Title: Protein changes in J774A.1 mouse macrophages 12 h after infection with Mycobacterium smegmatis grown in minimal medium

J774A.1 mouse macrophages were infected with Mycobacterium smegmatis grown in a minimal salts medium without cholesterol, and compared with uninfected cells 12 hours later. Gentamicin was added after one hour to kill bacteria outside the cells. M. smegmatis is a fast-growing, non-pathogenic mycobacterium used as a model for host–mycobacterium interactions.

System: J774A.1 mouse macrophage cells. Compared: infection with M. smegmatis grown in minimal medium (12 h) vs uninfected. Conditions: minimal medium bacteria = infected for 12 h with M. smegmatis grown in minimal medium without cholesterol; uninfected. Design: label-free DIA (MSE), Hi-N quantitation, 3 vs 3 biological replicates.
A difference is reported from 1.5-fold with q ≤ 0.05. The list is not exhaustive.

Of 433 proteins tested, 2 were higher and none lower in “minimal medium bacteria” than in “uninfected”.

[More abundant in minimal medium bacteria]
symbol	factor	consistent replicates
Ifitm3	2.1x	3/3
Rpl7	1.6x	3/3

Interferon-induced transmembrane protein 3 rises, pointing to an interferon-type response to the bacteria. A ribosomal protein, uL30, also increases modestly.